**Arabidopsis thaliana PHT4;4, Ascorbate transporter, chloroplastic**

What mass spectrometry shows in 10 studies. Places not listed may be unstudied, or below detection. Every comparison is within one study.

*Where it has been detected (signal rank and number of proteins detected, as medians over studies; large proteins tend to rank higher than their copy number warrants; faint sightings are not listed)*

- shoot [rank 2200 of 6100 (2 studies, 1400 to 3000)]
- seedling [rank 2200 of 4700 (3 studies, 2000 to 2400)]
- seed [rank 4800 of 7800 (1 study)]
- whole plant [rank 4800 of 7400 (2 studies, 2900 to 6700)]

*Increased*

- gun1-101 clpc1 double mutant (20 days) vs wild type (11 days) — seedlings of Arabidopsis thaliana Col-0 — 1.6x (n=3)

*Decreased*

- Cvi-0 vs Col-0, imbibed seeds, polysomal fraction — seeds of Arabidopsis thaliana accession Cvi-0 vs seeds of Arabidopsis thaliana accession Col-0 — 2.6x (n=3)
- 150 mM NaCl for 2 days vs untreated, in Col-0 — seedlings of Arabidopsis thaliana Col-0 — 2.7x (n=3)
- carbon starvation vs control with carbon — Arabidopsis thaliana Col-0 plants — 2.6x (n=4)
- nitrogen starvation vs control with nitrogen, in atg5 knockout — Arabidopsis thaliana plants — quantified only in atg5 control (n=4)
- carbon starvation vs control with carbon, in atg7 knockout — Arabidopsis thaliana plants — 2.2x (n=4)
- carbon starvation vs control with carbon, in atg8 nine-gene mutant — Arabidopsis thaliana plants — 1.9x (n=4)